== yacD (Putative peptidyl-prolyl cis-trans isomerase YacD) in Bacillus subtilis ==

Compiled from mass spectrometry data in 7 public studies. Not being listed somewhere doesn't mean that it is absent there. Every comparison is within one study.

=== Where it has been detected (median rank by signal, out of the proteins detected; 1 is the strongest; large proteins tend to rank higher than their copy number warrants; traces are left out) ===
* pellicle biofilm: rank 960 of 2500 (1 study)
* cultured cells: rank 1000 of 1700 (6 studies, 900 to 1100)

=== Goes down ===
* Bacillus subtilis PY79 cells with clean deletion of rsbRA-rsbS and all other stressosome components | 3% ethanol (60 min) vs untreated, in stressosome deletion strain | 1.5× (n=3)
* Bacillus subtilis PY79 cells with stop codons in rsbRA and rsbS and deletion of other stressosome components | 3% ethanol (60 min) vs untreated, in rsbRA/rsbS stop-codon strain | 1.6× (n=3)
* pellicle biofilm of Bacillus subtilis NCIB 3610 | 32 h vs 8 h of biofilm growth | 1.7× (n=3)